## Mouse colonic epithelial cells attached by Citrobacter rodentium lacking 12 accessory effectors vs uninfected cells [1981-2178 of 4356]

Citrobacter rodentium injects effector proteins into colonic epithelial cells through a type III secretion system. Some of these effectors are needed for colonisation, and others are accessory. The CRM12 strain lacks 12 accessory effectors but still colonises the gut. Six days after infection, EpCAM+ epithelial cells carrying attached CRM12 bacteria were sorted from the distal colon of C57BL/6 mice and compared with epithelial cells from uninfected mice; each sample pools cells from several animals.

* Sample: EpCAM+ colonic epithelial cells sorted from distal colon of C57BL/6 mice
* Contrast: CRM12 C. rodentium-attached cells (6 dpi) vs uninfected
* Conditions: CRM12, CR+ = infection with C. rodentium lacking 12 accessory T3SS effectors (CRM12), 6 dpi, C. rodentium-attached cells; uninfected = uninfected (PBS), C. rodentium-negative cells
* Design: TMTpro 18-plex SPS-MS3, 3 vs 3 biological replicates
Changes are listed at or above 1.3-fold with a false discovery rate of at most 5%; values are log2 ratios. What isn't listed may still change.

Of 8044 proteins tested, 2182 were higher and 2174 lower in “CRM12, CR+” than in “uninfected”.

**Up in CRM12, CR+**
gene,protein,organism,log2_fold_change,q
Slc13a2,Solute carrier family 13 member 2,Mus musculus,+1.3,0.0008
nrdE,Ribonucleoside-diphosphate reductase,Citrobacter rodentium,+1.3,0.0009
cysC,Adenylyl-sulfate kinase,Citrobacter rodentium,+1.3,0.002
Il4r,Interleukin-4 receptor subunit alpha,Mus musculus,+1.3,0.0005
Tifa,TRAF-interacting protein with FHA domain-containing protein A,Mus musculus,+1.3,0.0002
Lpcat4,Lysophospholipid acyltransferase LPCAT4,Mus musculus,+1.3,0.0003
Muc1,Mucin-1,Mus musculus,+1.3,0.0005
sppA,Protease 4,Citrobacter rodentium,+1.3,0.002
dos,Heme-regulated cyclic AMP phosphodiesterase (Direct oxygen sensor protein),Citrobacter rodentium,+1.3,0.0007
Nucb2,Nucleobindin-2,Mus musculus,+1.3,0.0001
Slc6a6,Sodium- and chloride-dependent taurine transporter,Mus musculus,+1.3,0.001
Cd38,ADP-ribosyl cyclase/cyclic ADP-ribose hydrolase 1,Mus musculus,+1.3,5e-05
escN,protein-secreting ATPase,Citrobacter rodentium,+1.3,0.008
mfd,Transcription-repair-coupling factor,Citrobacter rodentium,+1.3,0.002
sufD,Component of SufB-SufC-SufD cysteine desulfurase activator complex,Citrobacter rodentium,+1.3,0.002
Cd1d1,Antigen-presenting glycoprotein CD1d1,Mus musculus,+1.3,0.0009
Aqp4,Aquaporin-4,Mus musculus,+1.3,0.001
Cd14,Monocyte differentiation antigen CD14,Mus musculus,+1.3,0.0002
kdgK,2-dehydro-3-deoxygluconokinase,Citrobacter rodentium,+1.3,0.003
Tet2,Methylcytosine dioxygenase TET2,Mus musculus,+1.2,0.0006
plsB,Glycerol-3-phosphate acyltransferase,Citrobacter rodentium,+1.2,0.002
galE,UDP-glucose 4-epimerase,Citrobacter rodentium,+1.2,0.006
Lyar,Cell growth-regulating nucleolar protein,Mus musculus,+1.2,0.0002
asnS,Asparagine--tRNA ligase,Citrobacter rodentium,+1.2,0.003
ROD_25261,Putative RNA methyltransferase,Citrobacter rodentium,+1.2,0.002
icc,"3',5'-cyclic adenosine monophosphate phosphodiesterase CpdA",Citrobacter rodentium,+1.2,0.008
ROD_09851,UPF0434 protein ROD_09851,Citrobacter rodentium,+1.2,0.006
Cdk1,Cyclin-dependent kinase 1,Mus musculus,+1.2,0.0001
ROD_46791,Putative general stress protein,Citrobacter rodentium,+1.2,0.004
pncB,Nicotinate phosphoribosyltransferase,Citrobacter rodentium,+1.2,0.003
ROD_15291,Creatininase,Citrobacter rodentium,+1.2,0.007
Cep55,Centrosomal protein of 55 kDa,Mus musculus,+1.2,0.0003
B3galt5,"Beta-1,3-galactosyltransferase 5",Mus musculus,+1.2,5e-05
ROD_12721,Putative glucose-6-phosphate 1-epimerase,Citrobacter rodentium,+1.2,0.0002
Slc38a2,Sodium-coupled neutral amino acid symporter 2,Mus musculus,+1.2,0.0006
Plod3,Multifunctional procollagen lysine hydroxylase and glycosyltransferase LH3,Mus musculus,+1.2,6e-05
Epc1,Enhancer of polycomb homolog 1,Mus musculus,+1.2,0.001
hflD,High frequency lysogenization protein HflD homolog,Citrobacter rodentium,+1.2,0.02
Elovl5,Very long chain fatty acid elongase 5,Mus musculus,+1.2,0.005
Ube2j2,Ubiquitin-conjugating enzyme E2 J2,Mus musculus,+1.2,0.0001
Slc7a5,Large neutral amino acids transporter small subunit 1,Mus musculus,+1.2,0.0001
Baz1a,Bromodomain adjacent to zinc finger domain protein 1A,Mus musculus,+1.2,5e-05
Elovl7,Very long chain fatty acid elongase 7,Mus musculus,+1.2,7e-05
rsfS,Ribosomal silencing factor RsfS,Citrobacter rodentium,+1.2,0.004
pgm,"phosphoglucomutase (alpha-D-glucose-1,6-bisphosphate-dependent)",Citrobacter rodentium,+1.2,0.001
ROD_32991,Cytoplasmic protein,Citrobacter rodentium,+1.2,0.002
Ubl4a,Ubiquitin-like protein 4A,Mus musculus,+1.2,0.0002
Frmd4b,FERM domain-containing protein 4B,Mus musculus,+1.2,0.0002
bepA,Beta-barrel assembly-enhancing protease,Citrobacter rodentium,+1.2,0.009
Slc49a4,Solute carrier family 49 member 4,Mus musculus,+1.2,0.0003
Dhdds,Dehydrodolichyl diphosphate synthase complex subunit Dhdds,Mus musculus,+1.2,0.0001
prfA,Peptide chain release factor 1,Citrobacter rodentium,+1.2,0.005
Slc16a3,Monocarboxylate transporter 4,Mus musculus,+1.2,0.002
Pdss2,All trans-polyprenyl-diphosphate synthase PDSS2,Mus musculus,+1.2,7e-05
Zdhhc13,Palmitoyltransferase ZDHHC13,Mus musculus,+1.2,7e-05
Camlg,Guided entry of tail-anchored proteins factor CAMLG,Mus musculus,+1.2,7e-05
Slc7a1,High affinity cationic amino acid transporter 1,Mus musculus,+1.2,0.0001
Tlcd2,TLC domain-containing protein 2,Mus musculus,+1.2,0.0003
fdx,2Fe-2S ferredoxin,Citrobacter rodentium,+1.2,0.002
Dnajc15,DnaJ homolog subfamily C member 15,Mus musculus,+1.2,0.0008
Mak16,Protein MAK16 homolog,Mus musculus,+1.2,0.0003
Mthfd2,"Bifunctional methylenetetrahydrofolate dehydrogenase/cyclohydrolase, mitochondrial",Mus musculus,+1.2,0.0002
Ankdd1b,Ankyrin repeat and death domain-containing protein 1B,Mus musculus,+1.2,0.001
tldD,TldD protein,Citrobacter rodentium,+1.2,0.005
aroD,3-dehydroquinate dehydratase,Citrobacter rodentium,+1.2,0.009
fdhE,Protein FdhE homolog,Citrobacter rodentium,+1.2,0.003
Ppm1l,Protein phosphatase 1L,Mus musculus,+1.1,5e-05
Wdr62,WD repeat-containing protein 62,Mus musculus,+1.1,0.002
Rnf128,E3 ubiquitin-protein ligase RNF128,Mus musculus,+1.1,0.0003
Rsl24d1,Probable ribosome biogenesis protein RLP24,Mus musculus,+1.1,0.0002
Mlph,Melanophilin,Mus musculus,+1.1,0.0006
Iap,IgE-binding protein,Mus musculus,+1.1,0.0003
Spen,Msx2-interacting protein,Mus musculus,+1.1,0.0001
Flvcr1,Choline/ethanolamine transporter FLVCR1,Mus musculus,+1.1,0.003
Armcx3,Armadillo repeat-containing X-linked protein 3,Mus musculus,+1.1,0.0002
ROD_17461,Ferritin-like domain-containing protein,Citrobacter rodentium,+1.1,0.0008
ROD_03421,Putative exported virulence protein,Citrobacter rodentium,+1.1,0.001
ROD_26921,Putative aminotransferase,Citrobacter rodentium,+1.1,0.002
Lpin1,Phosphatidate phosphatase LPIN1,Mus musculus,+1.1,0.01
Tgm2,Protein-glutamine gamma-glutamyltransferase 2,Mus musculus,+1.1,0.0001
Cfh,Complement factor H,Mus musculus,+1.1,0.0002
Tmx2,Thioredoxin-related transmembrane protein 2,Mus musculus,+1.1,0.0003
ROD_23081,"ABC transporter, substrate-binding protein",Citrobacter rodentium,+1.1,0.004
Fkbp11,Peptidyl-prolyl cis-trans isomerase FKBP11,Mus musculus,+1.1,0.0001
entF,Enterobactin synthetase component F,Citrobacter rodentium,+1.1,0.0009
hisS,Histidine--tRNA ligase,Citrobacter rodentium,+1.1,0.004
Nop53,Ribosome biogenesis protein NOP53,Mus musculus,+1.1,6e-05
Fat3,Protocadherin Fat 3,Mus musculus,+1.1,0.005
Colgalt1,Procollagen galactosyltransferase 1,Mus musculus,+1.1,7e-05
hisH,Imidazole glycerol phosphate synthase subunit HisH,Citrobacter rodentium,+1.1,0.006
Armc10,Armadillo repeat-containing protein 10,Mus musculus,+1.1,0.0001
Ankrd22,Ankyrin repeat domain-containing protein 22,Mus musculus,+1.1,0.0009
Rpl22l1,Ribosomal protein eL22-like 1,Mus musculus,+1.1,0.0002
Tnfrsf1a,Tumor necrosis factor receptor superfamily member 1A,Mus musculus,+1.1,0.001
ROD_42181,YibL family ribosome-associated protein,Citrobacter rodentium,+1.1,0.001
Map1lc3b,Microtubule-associated protein 1 light chain 3 beta,Mus musculus,+1.1,0.0005
Itgb6,Integrin beta-6,Mus musculus,+1.1,0.0001
Egfr,Epidermal growth factor receptor,Mus musculus,+1.1,5e-05
Vsig1,V-set and immunoglobulin domain-containing protein 1,Mus musculus,+1.1,0.0006

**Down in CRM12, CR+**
gene,protein,log2_fold_change,q
Hint2,Adenosine 5'-monophosphoramidase HINT2,-0.8,0.0002
Snx7,Sorting nexin-7,-0.8,0.002
Tcaf2,TRPM8 channel-associated factor 2,-0.8,0.0005
Celf1,CUGBP Elav-like family member 1,-0.8,0.0004
Thnsl1,Threonine synthase-like 1,-0.8,0.0002
Wasf2,Actin-binding protein WASF2,-0.8,0.0004
Dpysl3,Dihydropyrimidinase-related protein 3,-0.8,0.001
Prps2,Ribose-phosphate pyrophosphokinase 2,-0.8,0.0005
Wdtc1,WD and tetratricopeptide repeats protein 1,-0.8,0.0008
Gdap2,Ganglioside-induced differentiation-associated protein 2,-0.8,0.0004
Pltp,Phospholipid transfer protein,-0.8,0.009
Usp40,Ubiquitin carboxyl-terminal hydrolase 40,-0.8,0.0007
Smap1,Stromal membrane-associated protein 1,-0.8,0.0002
Tpd52l2,Tumor protein D54,-0.8,0.0002
Uba3,NEDD8-activating enzyme E1 catalytic subunit,-0.8,0.002
Cog4,Conserved oligomeric Golgi complex subunit 4,-0.8,0.0004
Ccdc120,Coiled-coil domain-containing protein 120,-0.8,0.001
Tmem82,Transmembrane protein 82,-0.8,0.001
Dcps,m7GpppX diphosphatase,-0.8,0.008
Ppid,Peptidyl-prolyl cis-trans isomerase D,-0.8,0.0002
Kyat3,Kynurenine--oxoglutarate transaminase 3,-0.8,0.0002
Cmc1,COX assembly mitochondrial protein homolog,-0.8,0.02
Fnbp1,Formin-binding protein 1,-0.8,0.008
Commd2,COMM domain-containing protein 2,-0.8,0.003
Traf6,TNF receptor-associated factor 6,-0.8,0.0008
Acads,"Short-chain specific acyl-CoA dehydrogenase, mitochondrial",-0.8,0.0003
Dnaaf5,Dynein axonemal assembly factor 5,-0.8,0.002
Tnfaip1,BTB/POZ domain-containing adapter for CUL3-mediated RhoA degradation protein 2,-0.8,0.02
Ccdc90b,"Coiled-coil domain-containing protein 90B, mitochondrial",-0.8,0.0004
Osbpl6,Oxysterol-binding protein-related protein 6,-0.8,0.0004
Stk26,Serine/threonine-protein kinase 26,-0.8,0.0009
Borcs7,BLOC-1-related complex subunit 7,-0.8,0.003
Rmdn2,Regulator of microtubule dynamics protein 2,-0.8,0.0007
Rbck1,RanBP-type and C3HC4-type zinc finger-containing protein 1,-0.8,0.0006
Hmgn1,Non-histone chromosomal protein HMG-14,-0.8,0.002
Lpp,Lipoma-preferred partner homolog,-0.8,0.0002
Ei24,Etoposide-induced protein 2.4,-0.8,0.004
Q3TTL0,Uncharacterized protein C3orf38 homolog,-0.8,0.002
Bcl2l11,Bcl-2-like protein 11,-0.8,0.003
Auh,"Methylglutaconyl-CoA hydratase, mitochondrial",-0.8,0.0002
Mms19,MMS19 nucleotide excision repair protein homolog,-0.8,0.0009
Snapin,SNARE-associated protein Snapin,-0.8,0.001
Spart,Spartin,-0.8,0.004
Prdx1,Peroxiredoxin-1,-0.8,0.0002
Ank3,Ankyrin-3,-0.8,0.0002
Prkcz,Protein kinase C zeta type,-0.8,0.001
Khnyn,Protein KHNYN,-0.8,0.0002
Hibch,"3-hydroxyisobutyryl-CoA hydrolase, mitochondrial",-0.8,0.0002
Pym1,Partner of Y14 and mago,-0.8,0.01
Rassf3,Ras association domain-containing protein 3,-0.8,0.005
Vta1,Vacuolar protein sorting-associated protein VTA1 homolog,-0.7,0.0002
Rab4a,Ras-related protein Rab-4A,-0.7,0.0005
Mtnd5,NADH-ubiquinone oxidoreductase chain 5,-0.7,0.0002
Pfdn5,Prefoldin subunit 5,-0.7,0.0007
Plcb3,"1-phosphatidylinositol 4,5-bisphosphate phosphodiesterase beta-3",-0.7,0.0004
Plgrkt,Plasminogen receptor (KT),-0.7,0.001
Sec31a,Protein transport protein Sec31A,-0.7,0.0006
Inpp5b,"Type II inositol 1,4,5-trisphosphate 5-phosphatase",-0.7,0.001
Rpe,Ribulose-phosphate 3-epimerase,-0.7,0.003
Pdlim5,PDZ and LIM domain protein 5,-0.7,0.0002
Fam120c,Constitutive coactivator of PPAR-gamma-like protein 2,-0.7,0.002
Aldh3b1,Aldehyde dehydrogenase family 3 member B1,-0.7,0.02
Prkar2a,cAMP-dependent protein kinase type II-alpha regulatory subunit,-0.7,0.0003
Sorbs1,Sorbin and SH3 domain-containing protein 1,-0.7,0.0004
Trim12a,Tripartite motif-containing protein 12A,-0.7,0.0005
Mlycd,"Malonyl-CoA decarboxylase, mitochondrial",-0.7,0.0003
Pa2g4,Proliferation-associated protein 2G4,-0.7,0.0004
Echdc3,"Enoyl-CoA hydratase domain-containing protein 3, mitochondrial",-0.7,0.0003
Deptor,DEP domain-containing mTOR-interacting protein,-0.7,0.002
Dipk1a,Divergent protein kinase domain 1A,-0.7,0.004
Chuk,Inhibitor of nuclear factor kappa-B kinase subunit alpha,-0.7,0.0005
Wdr81,WD repeat-containing protein 81,-0.7,0.001
Cggbp1,CGG triplet repeat-binding protein 1,-0.7,0.0004
Anxa2,Annexin A2,-0.7,0.0002
Slc39a5,Zinc transporter ZIP5,-0.7,0.001
Slc7a8,Large neutral amino acids transporter small subunit 2,-0.7,0.03
Snx5,Sorting nexin-5,-0.7,0.0002
Aldh2,"Aldehyde dehydrogenase, mitochondrial",-0.7,0.0004
Trim65,E3 ubiquitin-protein ligase TRIM65,-0.7,0.0008
Spata13,Spermatogenesis-associated protein 13,-0.7,0.003
Dnmbp,Dynamin-binding protein,-0.7,0.0004
Tial1,Nucleolysin TIAR,-0.7,0.001
Cpne1,Copine-1,-0.7,0.002
Nmes1,Normal mucosa of esophagus-specific gene 1 protein,-0.7,0.004
Palld,Palladin,-0.7,0.0003
Zzef1,Zinc finger ZZ-type and EF-hand domain-containing protein 1,-0.7,0.0004
Ces1d,Carboxylesterase 1D,-0.7,0.0002
Slc25a11,Mitochondrial 2-oxoglutarate/malate carrier protein,-0.7,0.0004
Ap3b1,AP-3 complex subunit beta-1,-0.7,0.0002
Arhgap18,Rho GTPase-activating protein 18,-0.7,0.001
Traf2,TNF receptor-associated factor 2,-0.7,0.0003
Smap2,Stromal membrane-associated protein 2,-0.7,0.0003
Cfap418,Cilia- and flagella-associated protein 418,-0.7,0.02
Rhoc,Rho-related GTP-binding protein RhoC,-0.7,0.0006
Zyx,Zyxin,-0.7,0.0003
Pla2g15,Lysosomal phospholipase A and acyltransferase,-0.7,0.006
Trmt112,Multifunctional methyltransferase subunit TRM112-like protein,-0.7,0.002
Cyp4f3,Cytochrome P450 4F3,-0.7,0.006
Spr,Sepiapterin reductase,-0.7,0.0002